MYO7B Unconventional myosin-VIIb in Homo sapiens

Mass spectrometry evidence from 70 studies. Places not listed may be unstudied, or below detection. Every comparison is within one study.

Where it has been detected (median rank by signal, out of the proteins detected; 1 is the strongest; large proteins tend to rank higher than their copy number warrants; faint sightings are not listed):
- 3D intestinal model  no. 150 of 1100 (1 study)
- 3D intestinal model (Homo sapiens with Entamoeba histolytica)  no. 180 of 1200 (1 study)
- kidney tubulointerstitium  no. 430 of 6800 (1 study)
- intestinal organoid monolayers (Homo sapiens with microbial community)  no. 460 of 6300 (1 study)
- feces  no. 270 of 610 (1 study)
- ileal surface epithelium  no. 420 of 1100 (1 study)
- intestinal epithelial cell monolayers  no. 1100 of 5500 (1 study)
- colon goblet cells  no. 1300 of 6800 (1 study)
- ileum  no. 960 of 3500 (1 study)
- jejunal enterocytes  no. 1300 of 6200 (1 study)
- kidney cortex  no. 1300 of 4600 (2 studies, 480 to 2000)
- colorectal cancer organoids  no. 1300 of 4600 (2 studies, 590 to 1900)
- transplanted colon organoids  no. 1400 of 4700 (1 study)
- small intestine epithelium  no. 600 of 890 (1 study)
- colon  no. 1400 of 4400 (4 studies, 1100 to 3200)
- jejunal mucosa  no. 1700 of 6400 (1 study)
- colon organoids  no. 1600 of 5400 (2 studies, 1000 to 2200)
- LS1034 cells  no. 2000 of 7900 (1 study)
- kidney tubules  no. 1600 of 5000 (1 study)
- terminal ileum  no. 900 of 1500 (1 study)
- SW1463 cells  no. 2200 of 8600 (1 study)
- skeletal muscle  no. 1700 of 5100 (1 study)
- pancreas  no. 1900 of 6200 (1 study)
- patient-derived tumoroids  no. 2000 of 6600 (1 study)
- enteroids  no. 2000 of 6300 (1 study)
- kidney  no. 1700 of 4200 (4 studies, 440 to 1900)
- intestine  no. 1400 of 2600 (1 study)
- heart left ventricle  no. 1700 of 4000 (2 studies, 1300 to 2100)
- HPAF-II cells  no. 1200 of 1900 (1 study)
- colon mucosa  no. 1800 of 4200 (3 studies, 1700 to 2100)
- colorectal tumor  no. 2600 of 8000 (2 studies, 2200 to 2900)
- TT cells  no. 2700 of 8100 (1 study)
- Jurkat cells  no. 2400 of 6000 (6 studies, 1200 to 4100)
- AsPC-1 cells  no. 2400 of 5300 (2 studies, 2300 to 2500)
- LS180 cells  no. 3600 of 11000 (1 study)
- colorectal adenoma  no. 2500 of 5200 (2 studies, 2000 to 3000)
- mesenchymal stem cells  no. 2800 of 6300 (1 study)
- T-ALL cells  no. 3500 of 7500 (1 study)
- pancreatic stroma  no. 3000 of 5300 (1 study)
- jejunal enteroids  no. 3800 of 6700 (1 study)
- exocrine pancreas parenchyma  no. 3700 of 5900 (1 study)
- liver metastasis  no. 4300 of 7000 (1 study)
- choroid plexus organoids  no. 4200 of 6300 (1 study)
- gastric cancer cell lines  no. 4700 of 7500 (1 study)
- OPM-2 cells  no. 5300 of 8100 (1 study)
- MIA PaCa-2 cells  no. 5700 of 8600 (1 study)
- Huh7 cells  no. 7300 of 11000 (1 study)
- MDA-MB-468 cells  no. 7400 of 11000 (1 study)
- SK-MEL-28 cells  no. 7500 of 11000 (1 study)
- 1321N1 cells  no. 7600 of 11000 (1 study)

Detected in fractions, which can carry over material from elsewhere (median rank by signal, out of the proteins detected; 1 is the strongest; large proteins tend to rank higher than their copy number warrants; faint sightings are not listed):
- amniotic fluid, extracellular vesicles  no. 310 of 2600 (2 studies, 130 to 500)
- T47D cells, mitochondria  no. 390 of 2100 (1 study)
- MDA-MB-231 cells, mitochondria  no. 400 of 2100 (1 study)
- MCF-12F cells, mitochondria  no. 440 of 2100 (1 study)
- Caco-2 cells, membranes  no. 570 of 2600 (1 study)

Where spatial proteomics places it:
- mitochondrion (UniProt gives cytoplasm and cytoskeleton)  NCI-H2009 cells

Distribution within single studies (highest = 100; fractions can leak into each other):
- DND-41 cells 100, A3 cells 93, RPMI-8402 cells 80, Jurkat cells 72, down to MN-60 cells 7
- TT cells 100
- Caco-2 cells membranes 100
- Jurkat cells 100, CAL-33 cells 36, SK-N-AS cells 11, HEK293T cells 10
- AsPC-1 cells 100
- NCI-H1975 cells culture medium 100, NCI-H1437 cells culture medium 63, NCI-H23 cells culture medium 40
- terminal ileum 100, proximal colon 24, distal colon 23

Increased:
- differentiated cells vs stem cells, in differentiated epithelial cells of human colon organoids grown in vitro vs stem cells of human colon organoids grown in vitro: 2.2-fold (n=3)
- Torin plus CK2 inhibitor vs Torin alone, in cultured human cells (FamC set): 2-fold (n=4)
- neoplastic parenchyma vs histologically healthy acinar parenchyma, in microdissected parenchymal regions of pancreas from pancreatic ductal adenocarcinoma patients: 3.4-fold (n=9)
- iPSC 201B7 vs parental dermal fibroblasts, in human induced pluripotent stem cells 201B7 vs human dermal fibroblasts HDF1388 in culture: 3.4-fold (n=3)
- basal-out suspension culture vs Matrigel culture, both in differentiation medium for 6 days, in human jejunal enteroids derived from adult stem cells: 6.1-fold (n=4)
- apical-out suspension culture vs Matrigel culture, both in differentiation medium for 6 days, in human jejunal enteroids derived from adult stem cells: 9.6-fold (n=4)
- hypoxia vs normoxia, both at pH 7.4, in human SW1222 colorectal cancer cells: 1.5-fold (n=3)
- hypoxia vs normoxia, both at pH 6.4, in human SW1222 colorectal cancer cells: 1.7-fold (n=3)
- acidic pH 6.4 vs pH 7.4, both in hypoxia, in human SW1222 colorectal cancer cells: 1.9-fold (n=3)

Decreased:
- colorectal cancer tumor vs adjacent normal tissue, in colon tissue from colorectal cancer patients: 1.6-fold (n=45)

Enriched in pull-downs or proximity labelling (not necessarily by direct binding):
- HA-miniTurboID-DPP9 S730A pull-down vs cells without bait, both with thapsigargin, in streptavidin pull-downs of biotinylated proteins from human HEK293 DPP9 knockout Flp-In T-REx cells: quantified only in mTB-DPP9 S730A bait (n=2)

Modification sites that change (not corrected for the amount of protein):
- S1952 phosphorylation (Q6PIF6): DYRK1A(WT)-SFB overexpression vs parental, in human RPE-1 retinal pigment epithelial cells: 2.1-fold higher (n=4)
- S1952 phosphorylation (Q6PIF6): kinase-dead DYRK1A(K188R)-SFB vs wild-type DYRK1A-SFB overexpression, in human RPE-1 retinal pigment epithelial cells: 2.2-fold lower (n=4)